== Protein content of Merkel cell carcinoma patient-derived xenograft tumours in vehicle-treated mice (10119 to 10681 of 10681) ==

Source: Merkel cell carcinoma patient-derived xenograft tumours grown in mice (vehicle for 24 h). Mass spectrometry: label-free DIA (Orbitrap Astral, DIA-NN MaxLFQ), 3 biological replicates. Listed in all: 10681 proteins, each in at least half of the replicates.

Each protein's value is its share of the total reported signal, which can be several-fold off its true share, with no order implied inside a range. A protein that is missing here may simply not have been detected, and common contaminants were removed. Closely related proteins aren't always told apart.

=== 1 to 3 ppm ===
1-aminocyclopropane-1-carboxylate synthase-like protein 1 (ACCS); Acyl-CoA synthetase short-chain family member 3, mitochondrial (ACSS3); Pituitary adenylate cyclase-activating polypeptide (ADCYAP1); Adhesion G protein-coupled receptor B3 (ADGRB3); Adiponectin receptor protein 1 (ADIPOR1); A-kinase-interacting protein 1 (AKIP1); Aldo-keto reductase family 1 member C4 (AKR1C4); Retinaldehyde dehydrogenase 3 (ALDH1A3); Ankyrin repeat and SAM domain-containing protein 3 (ANKS3); AP-3 complex subunit sigma-2 (AP3S2); Amyloid-beta A4 precursor protein-binding family A member 1 (APBA1); Rho GTPase-activating protein 22 (ARHGAP22); Rho GTPase-activating protein 27 (ARHGAP27); Rho GTPase-activating protein 42 (ARHGAP42); Rho GTPase-activating protein 44 (ARHGAP44); Rho guanine nucleotide exchange factor 10 (ARHGEF10); ADP-ribosylation factor-like protein 13B (ARL13B); Armadillo repeat-containing protein 2 (ARMC2); Arylsulfatase D (ARSD); Ankyrin repeat and SOCS box protein 8 (ASB8); Acid-sensing ion channel 1 (ASIC1); Aspartoacylase (ASPA); Queuosine-tRNA galactosyltransferase (B3GNTL1); Beta-1,4-galactosyltransferase 2 (B4GALT2); Class E basic helix-loop-helix protein 22 (BHLHE22); Basic helix-loop-helix ARNT-like protein 2 (BMAL2); Bone morphogenetic protein receptor type-1A (BMPR1A); BTB/POZ domain-containing protein 17 (BTBD17).
Uncharacterized protein C11orf52 (C11orf52); Complement C1q-like protein 2 (C1QL2); Complement C1q tumor necrosis factor-related protein 2 (C1QTNF2); Protein C3orf33 (C3orf33); Uncharacterized protein C9orf85 (C9orf85); Voltage-dependent L-type calcium channel subunit alpha-1D (CACNA1D); Voltage-dependent calcium channel gamma-2 subunit (CACNG2); Calcyphosin (CAPS); Cocaine- and amphetamine-regulated transcript protein (CARTPT); Calsequestrin-1 (CASQ1); Coiled-coil domain-containing protein 28B (CCDC28B); Coiled-coil domain-containing protein 34 (CCDC34); Serine-rich coiled-coil domain-containing protein 2 (CCSER2); Cytidine and dCMP deaminase domain-containing protein 1 (CDADC1); Ceramide synthase 3 (CERS3); Carbohydrate sulfotransferase 6 (CHST6); Claudin-7 (CLDN7); Battenin (CLN3); Collagen alpha-2(IX) chain (COL9A2); Centriolar satellite-associated tubulin polyglutamylase complex regulator 1 (CSTPP1); Carboxy-terminal domain RNA polymerase II polypeptide A small phosphatase 2 (CTDSP2); Pro-cathepsin H (CTSH); DENN domain-containing protein 1B (DENND1B); DEP domain-containing protein 7 (DEPDC7); Dynein axonemal assembly factor 9 (DNAAF9); Transcription factor E2F5 (E2F5); Protein-lysine N-methyltransferase EEF2KMT (EEF2KMT); Putative EP400-like protein (EP400P1).
Ephrin type-A receptor 2 (EPHA2); Ephrin type-B receptor 6 (EPHB6); Elongin BC and Polycomb repressive complex 2-associated protein (EPOP); ERC protein 2 (ERC2); Protein FAM229B (FAM229B); Tumor necrosis factor receptor superfamily member 6 (FAS); Failed axon connections homolog (FAXC); F-box/LRR-repeat protein 14 (FBXL14); Protein fem-1 homolog C (FEM1C); Fasciculation and elongation protein zeta-2 (FEZ2); FHF complex subunit HOOK-interacting protein 1A (FHIP1A); Fin bud initiation factor homolog (FIBIN); Ribitol-5-phosphate transferase FKTN (FKTN); Forkhead box protein O1 (FOXO1); FERM domain-containing protein 1 (FRMD1); FERM domain-containing protein 3 (FRMD3); Fibroblast growth factor receptor substrate 2 (FRS2); Polypeptide N-acetylgalactosaminyltransferase 4 (GALNT4); Growth arrest-specific protein 2 (GAS2); Gap junction beta-5 protein (GJB5); Glyoxalase domain-containing protein 5 (GLOD5); Germ cell-less protein-like 1 (GMCL1); Guanylate cyclase soluble subunit alpha-2 (GUCY1A2); Hydroxyacylglutathione hydrolase-like protein (HAGHL); Heart- and neural crest derivatives-expressed protein 2 (HAND2); Putative nuclease HARBI1 (HARBI1); Homeodomain-interacting protein kinase 1 (HIPK1); Hydroxymethylglutaryl-CoA synthase, mitochondrial (HMGCS2).
Homeobox protein Hox-D3 (HOXD3); Homologous recombination OB-fold protein (HROB); Voltage-gated hydrogen channel 1 (HVCN1); Iduronate 2-sulfatase (IDS); Interferon-induced 35 kDa protein (IFI35); Interferon alpha/beta receptor 1 (IFNAR1); Intraflagellar transport protein 70B (IFT70B); Immunoglobulin heavy constant mu (IGHM); Inositol polyphosphate multikinase (IPMK); IQ domain-containing protein N (IQCN); IQ motif and SEC7 domain-containing protein 2 (IQSEC2); Interferon regulatory factor 1 (IRF1); Interferon regulatory factor 5 (IRF5); Iroquois-class homeodomain protein IRX-3 (IRX3); Integrin alpha-4 (ITGA4); Janus kinase and microtubule-interacting protein 1 (JAKMIP1); KN motif and ankyrin repeat domain-containing protein 4 (KANK4); Kelch repeat and BTB domain-containing protein 12 (KBTBD12); Potassium voltage-gated channel subfamily A member 4 (KCNA4); Inward rectifier potassium channel 4 (KCNJ4); Lysosome-associated membrane glycoprotein 3 (LAMP3); Lysosomal-associated transmembrane protein 4A (LAPTM4A); Low-density lipoprotein receptor (LDLR); Low-density lipoprotein receptor class A domain-containing protein 3 (LDLRAD3); Leucine-rich repeat LGI family member 3 (LGI3); Leucine-rich repeat-containing G-protein coupled receptor 4 (LGR4); Leishmanolysin-like peptidase (LMLN); Low-density lipoprotein receptor-related protein 4 (LRP4).
Leucine-rich repeat-containing protein 58 (LRRC58); Protein LTO1 homolog (LTO1); Transcription factor MafF (MAFF); Melanoma-associated antigen 9 (MAGEA9); Microtubule-associated protein 6 (MAP6); C-Jun-amino-terminal kinase-interacting protein 2 (MAPK8IP2); Mannan-binding lectin serine protease 2 (MASP2); Microtubule-associated serine/threonine-protein kinase 2 (MAST2); Methyl-CpG-binding domain protein 5 (MBD5); Multicilin (MCIDAS); tRNA N(3)-cytidine methyltransferase METTL6 (METTL6); Hippocampus abundant transcript 1 protein (MFSD14A); Ubiquitin carboxyl-terminal hydrolase MINDY-2 (MINDY2); MOB kinase activator 3B (MOB3B); Myeloperoxidase (MPO); MAGUK p55 subfamily member 7 (MPP7); Mpv17-like protein (MPV17L); Hepatocyte growth factor-like protein (MST1); NEDD4-binding protein 3 (N4BP3); Neurofascin (NFASC); Magnesium transporter NIPA2 (NIPA2); Neurogenic locus notch homolog protein 3 (NOTCH3); Nucleoplasmin-2 (NPM2); Atrial natriuretic peptide receptor 2 (NPR2); Neurensin-2 (NRSN2); 5'-nucleotidase (NT5E); Dehydrodolichyl diphosphate synthase complex subunit NUS1 (NUS1); Outer dynein arm-docking complex subunit 4 (ODAD4).
Hepatocyte nuclear factor 6 (ONECUT1); Phosphoprotein associated with glycosphingolipid-enriched microdomains 1 (PAG1); Serine/threonine-protein kinase PAK 5 (PAK5); Protocadherin gamma-B7 (PCDHGB7); cGMP-specific 3',5'-cyclic phosphodiesterase (PDE5A); Phosphatidylinositol 4,5-bisphosphate 3-kinase catalytic subunit delta isoform (PIK3CD); Membrane-associated phosphatidylinositol transfer protein 1 (PITPNM1); Zinc finger protein PLAGL2 (PLAGL2); 1-phosphatidylinositol 4,5-bisphosphate phosphodiesterase delta-3 (PLCD3); Mitochondrial cardiolipin hydrolase (PLD6); Protein phosphatase 1 regulatory subunit 26 (PPP1R26); Endothelial protein C receptor (PROCR); Vitamin K-dependent protein S (PROS1); Pentraxin-related protein PTX3 (PTX3); Parvalbumin alpha (PVALB); Pyridine nucleotide-disulfide oxidoreductase domain-containing protein 2 (PYROXD2); Ras-related protein Rab-38 (RAB38); DNA repair protein RAD51 homolog 4 (RAD51D); Ras-GEF domain-containing family member 1B (RASGEF1B); Ras-like protein family member 12 (RASL12); Receptor expression-enhancing protein 1 (REEP1); Regulator of G-protein signaling 7 (RGS7); Rho-related BTB domain-containing protein 3 (RHOBTB3); Ras and Rab interactor 2 (RIN2); E3 ubiquitin ligase RNF157 (RNF157); Renalase (RNLS); X-linked retinitis pigmentosa GTPase regulator (RPGR); Retrotransposon Gag-like protein 6 (RTL6).
Sterile alpha motif domain-containing protein 10 (SAMD10); SEC14-like protein 1 (SEC14L1); Semaphorin-3A (SEMA3A); Semaphorin-4B (SEMA4B); Sestrin-2 (SESN2); Swi5-dependent recombination DNA repair protein 1 homolog (SFR1); SHC SH2 domain-binding protein 1 (SHCBP1); SH2 domain-containing adapter protein F (SHF); Mitoferrin-2 (SLC25A28); Proton-coupled zinc antiporter SLC30A2 (SLC30A2); Solute carrier family 49 member 4 (SLC49A4); E3 ubiquitin-protein ligase SMURF1 (SMURF1); Suppressor of cytokine signaling 6 (SOCS6); Sperm surface protein Sp17 (SPA17); Transcription factor PU.1 (SPI1); SREBP regulating gene protein (SPRING1); SRC kinase signaling inhibitor 1 (SRCIN1); Protein phosphatase Slingshot homolog 1 (SSH1); Synaptonemal complex protein 2-like (SYCP2L); Synaptotagmin-9 (SYT9); Protein broad-minded (TBC1D32); Transcription elongation regulator 1-like protein (TCERG1L); ATP-dependent RNA helicase TDRD9 (TDRD9); Protein THEMIS2 (THEMIS2); Transducin-like enhancer protein 4 (TLE4); Transmembrane protein 134 (TMEM134); Transmembrane protein 183A (TMEM183A); Insulin-like growth factor-binding protein 3 receptor (TMEM219).
Transmembrane protein 256 (TMEM256); Transmembrane protein 69 (TMEM69); TRAF3-interacting protein 1 (TRAF3IP1); Transient receptor potential cation channel subfamily V member 4 (TRPV4); Tetraspanin-33 (TSPAN33); Tubulin beta-4A chain (TUBB4A); Tubulin delta chain (TUBD1); Tumor suppressor candidate gene 1 protein (TUSC1); Serine/threonine-protein kinase Kist (UHMK1); Netrin receptor UNC5B (UNC5B); Actin-binding protein WASF3 (WASF3); Zinc finger BED domain-containing protein 3 (ZBED3); Palmitoyltransferase ZDHHC14 (ZDHHC14); Zinc finger protein with KRAB and SCAN domains 3 (ZKSCAN3); Zinc finger MYND domain-containing protein 19 (ZMYND19); Zinc finger protein 2 (ZNF2); Zinc finger protein 212 (ZNF212); Zinc finger protein 215 (ZNF215); Zinc finger protein 223 (ZNF223); Zinc finger protein 416 (ZNF416); Zinc finger protein 418 (ZNF418); Zinc finger protein 440 (ZNF440); Zinc finger protein 596 (ZNF596); Zinc finger protein 707 (ZNF707); Zinc finger protein 85 (ZNF85); Zinc finger protein 90 (ZNF90); Zinc finger SWIM domain-containing protein 1 (ZSWIM1); Zinc finger SWIM domain-containing protein 3 (ZSWIM3).
Zinc finger X-linked protein ZXDB (ZXDB).

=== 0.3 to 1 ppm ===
ATP-binding cassette sub-family C member 3 (ABCC3); Costars family protein ABRACL (ABRACL); Acyl-CoA-binding domain-containing protein 4 (ACBD4); Activin receptor type-2A (ACVR2A); ADAMTS-like protein 4 (ADAMTSL4); Double-stranded RNA-specific editase B2 (ADARB2); Adhesion G-protein coupled receptor G6 (ADGRG6); Apoptosis-enhancing nuclease (AEN); Cytosolic carboxypeptidase 6 (AGBL4); Jouberin (AHI1); Aryl hydrocarbon receptor (AHR); Putative activator of 90 kDa heat shock protein ATPase homolog 2 (AHSA2P); Adenylate kinase 7 (AK7); Akirin-1 (AKIRIN1).
Alpha-methylacyl-CoA racemase (AMACR); Angiomotin-like protein 2 (AMOTL2); Protein angel homolog 1 (ANGEL1); Ankyrin repeat domain-containing protein 13C (ANKRD13C); Ankyrin repeat domain-containing protein 6 (ANKRD6); Annexin A8 (ANXA8/ANXA8L1); Ubiquitin-like-conjugating enzyme ATG10 (ATG10); Protein Atg16l2 (ATG16L2); Sodium/potassium-transporting ATPase subunit beta-2 (ATP1B2); BBSome complex member BBS5 (BBS5); Protein BEX4 (BEX4); BICD family-like cargo adapter 1 (BICDL1); Protein BTG1 (BTG1); Complement C1r subcomponent-like protein (C1RL).
Uncharacterized protein C2orf74 (C2orf74); Carbonic anhydrase-related protein 10 (CA10); Carbonic anhydrase 7 (CA7); Voltage-dependent calcium channel gamma-4 subunit (CACNG4); Caspase recruitment domain-containing protein 10 (CARD10); Caspase recruitment domain-containing protein 9 (CARD9); Capping protein, Arp2/3 and myosin-I linker protein 3 (CARMIL3); Voltage-dependent calcium channel beta subunit-associated regulatory protein (CBARP); Coiled-coil domain-containing protein 110 (CCDC110); G2/mitotic-specific cyclin-B3 (CCNB3); Sialomucin core protein 24 (CD164); CD99 antigen-like protein 2 (CD99L2); M-phase inducer phosphatase 2 (CDC25B); Cdc42 effector protein 5 (CDC42EP5).
Cerebral dopamine neurotrophic factor (CDNF); CLOCK-interacting pacemaker (CIPC); Cbp/p300-interacting transactivator 1 (CITED1); Chloride intracellular channel protein 5 (CLIC5); Clavesin-2 (CLVS2); Centriolin (CNTRL); Collagen alpha-1(XI) chain (COL11A1); CUB and sushi domain-containing protein 2 (CSMD2); Casein kinase I isoform gamma-1 (CSNK1G1); Cysteine/serine-rich nuclear protein 1 (CSRNP1); Cysteine/serine-rich nuclear protein 3 (CSRNP3); Cathepsin E (CTSE); Cysteine-rich tail protein 1 (CYSRT1); Dapper homolog 1 (DACT1).
Diacylglycerol lipase-alpha (DAGLA); D site-binding protein (DBP); Dendritic cell-specific transmembrane protein (DCSTAMP); DCN1-like protein 2 (DCUN1D2); Diacylglycerol O-acyltransferase 2 (DGAT2); Diacylglycerol kinase delta (DGKD); Diacylglycerol kinase gamma (DGKG); Diacylglycerol kinase theta (DGKQ); Doublesex- and mab-3-related transcription factor A2 (DMRTA2); DnaJ homolog subfamily C member 28 (DNAJC28); DnaJ homolog subfamily C member 4 (DNAJC4); Double C2-like domain-containing protein alpha (DOC2A); Dermatan-sulfate epimerase (DSE); Cilium assembly protein DZIP1 (DZIP1).
Enoyl-CoA hydratase domain-containing protein 3, mitochondrial (ECHDC3); Tumor necrosis factor receptor superfamily member 27 (EDA2R); Early estrogen-induced gene 1 protein (EEIG1); Dynein regulatory complex protein 8 (EFCAB2); Early growth response protein 1 (EGR1); ER membrane protein complex subunit 9 (EMC9); Ectonucleoside triphosphate diphosphohydrolase 3 (ENTPD3); Ephrin type-A receptor 7 (EPHA7); Limbin (EVC2); Fanconi anemia core complex-associated protein 24 (FAAP24); Fatty acid desaturase 3 (FADS3); Serine protease FAM111A (FAM111A); Protein FAM200A (FAM200A); Protein FAM200B (FAM200B).
Protein FAM53C (FAM53C); Fatty acyl-CoA reductase 2 (FAR2); F-box only protein 25 (FBXO25); F-box only protein 33 (FBXO33); F-BAR and double SH3 domains protein 1 (FCHSD1); FYVE, RhoGEF and PH domain-containing protein 5 (FGD5); Fibrinogen C domain-containing protein 1 (FIBCD1); Leucine-rich repeat transmembrane protein FLRT1 (FLRT1); Leucine-rich repeat transmembrane protein FLRT3 (FLRT3); Folliculin-interacting protein 2 (FNIP2); Forkhead box protein C1 (FOXC1); Protein fuzzy homolog (FUZ); G2/M phase-specific E3 ubiquitin-protein ligase (G2E3); Polypeptide N-acetylgalactosaminyltransferase 6 (GALNT6).
Guanylate-binding protein 4 (GBP4); Inactive glutathione hydrolase 2 (GGT2P); Growth hormone variant (GH2); Glycine dehydrogenase (decarboxylating), mitochondrial (GLDC); Glycine N-methyltransferase (GNMT); RAB6-interacting golgin (GORAB); Glycerol-3-phosphate acyltransferase 3 (GPAT3); G patch domain-containing protein 3 (GPATCH3); Integral membrane protein GPR137B (GPR137B); G-protein coupled receptor-associated sorting protein 1 (GPRASP1); Glutamate receptor 4 (GRIA4); Interferon-induced very large GTPase 1 (GVINP1); Very-long-chain (3R)-3-hydroxyacyl-CoA dehydratase 1 (HACD1); Histone deacetylase 11 (HDAC11).
MTRF1L release factor glutamine methyltransferase (HEMK1); Hypermethylated in cancer 1 protein (HIC1); High mobility group nucleosome-binding domain-containing protein 3 (HMGN3); Homeobox protein Hox-C13 (HOXC13); Heparan-sulfate 6-O-sulfotransferase 2 (HS6ST2); Hydroxylysine kinase (HYKK); Islet cell autoantigen 1 (ICA1); DNA-binding protein inhibitor ID-3 (ID3); Probable gluconokinase (IDNK); Insulin-like growth factor 2 mRNA-binding protein 2 (IGF2BP2); Interleukin-1 beta (IL1B); Interleukin-4 receptor subunit alpha (IL4R); Inositol 1,4,5-triphosphate receptor associated 1 (IRAG1); Inositol 1,4,5-triphosphate receptor associated 2 (IRAG2).
Interleukin-1 receptor-associated kinase 1-binding protein 1 (IRAK1BP1); Interleukin-1 receptor-associated kinase 3 (IRAK3); Interferon regulatory factor 8 (IRF8); KN motif and ankyrin repeat domain-containing protein 1 (KANK1); Inward rectifier potassium channel 2 (KCNJ2); Potassium channel subfamily K member 3 (KCNK3); Kallikrein-14 (KLK14); Kremen protein 1 (KREMEN1); Kremen protein 2 (KREMEN2); KxDL motif-containing protein 1 (KXD1); LIM and senescent cell antigen-like-containing domain protein 2 (LIMS2); Protein Lines homolog 1 (LINS1); Low-density lipoprotein receptor-related protein 10 (LRP10); Low-density lipoprotein receptor-related protein 5 (LRP5).
Leucine-rich repeat-containing protein 14B (LRRC14B); Leucine-rich repeat-containing protein 17 (LRRC17); Leucine-rich repeat-containing protein 49 (LRRC49); Lymphocyte antigen 6H (LY6H); Melanoma-associated antigen D4 (MAGED4); E3 ubiquitin-protein ligase MARCHF3 (MARCHF3); Probable guanine nucleotide exchange factor MCF2L2 (MCF2L2); E3 ubiquitin-protein ligase Mdm2 (MDM2); Protein Mdm4 (MDM4); Calcium uptake protein 3, mitochondrial (MICU3); Mixed lineage kinase domain-like protein (MLKL); Cyanocobalamin reductase / alkylcobalamin dealkylase (MMACHC); Collagenase 3 (MMP13); MORN repeat-containing protein 1 (MORN1).
MORN repeat-containing protein 4 (MORN4); Motile sperm domain-containing protein 3 (MOSPD3); Major histocompatibility complex class I-related protein 1 (MR1); Melanoregulin (MREG); Musculin (MSC); Myosin-13 (MYH13); Myb-related transcription factor, partner of profilin (MYPOP); N-acetylglucosamine-1-phosphodiester alpha-N-acetylglucosaminidase (NAGPA); Neurocalcin-delta (NCALD); Bifunctional heparan sulfate N-deacetylase/N-sulfotransferase 2 (NDST2); N-terminal EF-hand calcium-binding protein 1 (NECAB1); Nuclear factor interleukin-3-regulated protein (NFIL3); Protein naked cuticle homolog 2 (NKD2); Neuroligin-4, Y-linked (NLGN4Y).
Protein NLRC5 (NLRC5); Nicotinamide N-methyltransferase (NNMT); BOS complex subunit NOMO3 (NOMO3/NOMO2); Neurogenic locus notch homolog protein 2 (NOTCH2); NMDA receptor synaptonuclear signaling and neuronal migration factor (NSMF); NTF2-related export protein 2 (NXT2); Outer dynein arm-docking complex subunit 3 (ODAD3); Opioid-binding protein/cell adhesion molecule (OPCML); Protein kinase C and casein kinase substrate in neurons protein 3 (PACSIN3); Partner and localizer of BRCA2 (PALB2); Protocadherin gamma-B5 (PCDHGB5); Dual 3',5'-cyclic-AMP and -GMP phosphodiesterase 11A (PDE11A); 3',5'-cyclic-AMP phosphodiesterase 4B (PDE4B); 3',5'-cyclic-AMP phosphodiesterase 4D (PDE4D).
High affinity cGMP-specific 3',5'-cyclic phosphodiesterase 9A (PDE9A); Peroxisome assembly protein 26 (PEX26); Protein PHTF2 (PHTF2); Phytanoyl-CoA dioxygenase, peroxisomal (PHYH); 1-phosphatidylinositol 4,5-bisphosphate phosphodiesterase epsilon-1 (PLCE1); Inactive phospholipase C-like protein 1 (PLCL1); POU domain, class 4, transcription factor 1 (POU4F1); POU domain, class 6, transcription factor 1 (POU6F1); PRELI domain-containing protein 2 (PRELID2); Protein kinase C epsilon type (PRKCE); Protein patched homolog 1 (PTCH1); Receptor-type tyrosine-protein phosphatase beta (PTPRB); Probable oxidoreductase PXDNL (PXDNL); Coiled-coil domain-containing protein R3HCC1L (R3HCC1L).
Rab11 family-interacting protein 2 (RAB11FIP2); RAS guanyl-releasing protein 4 (RASGRP4); Retroelement silencing factor 1 (RESF1); Reticulophagy regulator 1 (RETREG1); Beta-1,3-N-acetylglucosaminyltransferase radical fringe (RFNG); RIB43A-like with coiled-coils protein 2 (RIBC2); N-acetylaspartylglutamate synthase A (RIMKLA); Regulating synaptic membrane exocytosis protein 1 (RIMS1); RING finger protein 11 (RNF11); E3 ubiquitin-protein ligase RNF144B (RNF144B); Inactive tyrosine-protein kinase transmembrane receptor ROR1 (ROR1); Sterile alpha motif domain-containing protein 12 (SAMD12); Sterile alpha motif domain-containing protein 9-like (SAMD9L); SANT and BTB domain regulator of class switch recombination (SANBR).
SAM and SH3 domain-containing protein 3 (SASH3); Sodium channel regulatory subunit beta-3 (SCN3B); Sodium channel protein type 7 subunit alpha (SCN7A); Syndecan-3 (SDC3); Semaphorin-6C (SEMA6C); Secreted frizzled-related protein 4 (SFRP4); SH2B adapter protein 2 (SH2B2); E3 ubiquitin-protein ligase SH3RF2 (SH3RF2); Protein shisa-like-2B (SHISAL2B); Solute carrier family 12 member 8 (SLC12A8); Mitochondrial glutathione transporter SLC25A39 (SLC25A39); Solute carrier family 35 member F2 (SLC35F2); Proton-coupled amino acid transporter 1 (SLC36A1); Metal cation symporter ZIP14 (SLC39A14).
Solute carrier family 41 member 1 (SLC41A1); Proton-coupled folate transporter (SLC46A1); Multidrug and toxin extrusion protein 1 (SLC47A1); Solute carrier family 66 member 3 (SLC66A3); SLIT and NTRK-like protein 2 (SLITRK2); SPARC-related modular calcium-binding protein 1 (SMOC1); Zinc finger protein SNAI2 (SNAI2); Sorting nexin-10 (SNX10); Sperm-associated antigen 6 (SPAG6); Sphingosine kinase 1 (SPHK1); Protein spire homolog 2 (SPIRE2); Sprouty-related, EVH1 domain-containing protein 2 (SPRED2); SRR1-like protein (SRRD); Stanniocalcin-1 (STC1).
Serine/threonine-protein kinase 33 (STK33); Sushi, von Willebrand factor type A, EGF and pentraxin domain-containing protein 1 (SVEP1); Synaptotagmin-14 (SYT14); Transforming growth factor beta regulator 1 (TBRG1); T-box transcription factor TBX20 (TBX20); T-cell activation inhibitor, mitochondrial (TCAIM); Transcription factor 15 (TCF15); Tectonic-1 (TCTN1); Tubulin epsilon and delta complex protein 2 (TEDC2); Angiopoietin-1 receptor (TEK); Telomerase protein component 1 (TEP1); Protein TESPA1 (TESPA1); Testis-expressed protein 9 (TEX9); Transcription factor CP2-like protein 1 (TFCP2L1).
Transferrin receptor protein 2 (TFR2); dTDP-D-glucose 4,6-dehydratase (TGDS); Transforming growth factor beta receptor type 3 (TGFBR3); THAP domain-containing protein 1 (THAP1); THAP domain-containing protein 7 (THAP7); Transmembrane protein 132E (TMEM132E); Transmembrane protein 242 (TMEM242); Transmembrane protein 267 (TMEM267); Protein O-mannosyl-transferase TMTC1 (TMTC1); Tumor necrosis factor receptor superfamily member 10B (TNFRSF10B); Tumor necrosis factor receptor superfamily member 1A (TNFRSF1A); Troponin C, skeletal muscle (TNNC2); Protein Tob1 (TOB1); E3 ubiquitin-protein ligase TRAIP (TRAIP).
Trafficking kinesin-binding protein 1 (TRAK1); Translocating chain-associated membrane protein 1-like 1 (TRAM1L1); Trafficking regulator of GLUT4 1 (TRARG1); tRNA (cytosine(38)-C(5))-methyltransferase (TRDMT1); E3 ubiquitin-protein ligase TRIM35 (TRIM35); E3 ubiquitin-protein ligase TRIM39 (TRIM39); E3 ubiquitin-protein ligase TRIM45 (TRIM45); Tripartite motif-containing protein 67 (TRIM67); tRNA wybutosine-synthesizing protein 2 homolog (TRMT12); Trophinin (TRO); Short transient receptor potential channel 4 (TRPC4); Short transient receptor potential channel 6 (TRPC6); Testis-specific gene 10 protein (TSGA10); Tetraspanin-4 (TSPAN4).
Tetratricopeptide repeat protein 8 (TTC8); Tubulin beta-1 chain (TUBB1); UBX domain-containing protein 8 (UBXN8); Ubiquitin carboxyl-terminal hydrolase 27 (USP27X); Ubiquitin carboxyl-terminal hydrolase 35 (USP35); Ubiquitin carboxyl-terminal hydrolase 43 (USP43); Ubiquitin carboxyl-terminal hydrolase 49 (USP49); Very low-density lipoprotein receptor (VLDLR); WW domain binding protein VOPP1 (VOPP1); Visinin-like protein 1 (VSNL1); WAP four-disulfide core domain protein 2 (WFDC2); Protein yippee-like 3 (YPEL3); Zinc finger and BTB domain-containing protein 46 (ZBTB46); Zinc finger CCHC domain-containing protein 2 (ZCCHC2).
Zinc finger E-box-binding homeobox 1 (ZEB1); Zinc finger protein with KRAB and SCAN domains 7 (ZKSCAN7); Zinc finger matrin-type protein 4 (ZMAT4); Zinc finger protein 251 (ZNF251); Zinc finger protein 273 (ZNF273); Zinc finger protein 283 (ZNF283); Putative zinc finger protein 286B (ZNF286B); Zinc finger protein 350 (ZNF350); Zinc finger protein 354B (ZNF354B); Zinc finger protein 426 (ZNF426); Zinc finger protein 487 (ZNF487); Zinc finger protein 521 (ZNF521); Zinc finger protein 528 (ZNF528); Zinc finger protein 549 (ZNF549).
Zinc finger protein 556 (ZNF556); Zinc finger protein 571 (ZNF571); Zinc finger protein 573 (ZNF573); Zinc finger protein 575 (ZNF575); Zinc finger protein 585B (ZNF585B); Zinc finger protein 586 (ZNF586); Zinc finger protein 600 (ZNF600); Zinc finger protein 610 (ZNF610); Zinc finger protein 619 (ZNF619); Zinc finger protein 627 (ZNF627); Zinc finger protein 681 (ZNF681); Zinc finger protein 688 (ZNF688); Zinc finger protein 701 (ZNF701); Zinc finger protein 714 (ZNF714).
Zinc finger protein 782 (ZNF782); Zinc finger protein 837 (ZNF837); Zinc finger protein 839 (ZNF839); E3 ubiquitin-protein ligase ZNRF1 (ZNRF1); Zinc finger and SCAN domain-containing protein 5A (ZSCAN5A); Zinc finger and SCAN domain-containing protein 9 (ZSCAN9).

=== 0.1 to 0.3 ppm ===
Calcium/calmodulin-dependent protein kinase type II subunit alpha (CAMK2A); EF-hand calcium-binding domain-containing protein 13 (EFCAB13); Fermitin family homolog 1 (FERMT1); Growth factor receptor-bound protein 14 (GRB14); Homeodomain-interacting protein kinase 3 (HIPK3); Krueppel-like factor 5 (KLF5); Lysophosphatidic acid receptor 1 (LPAR1); Hippocampus abundant transcript-like protein 1 (MFSD14B); RNA exonuclease 5 (REXO5); TNF receptor-associated factor 5 (TRAF5).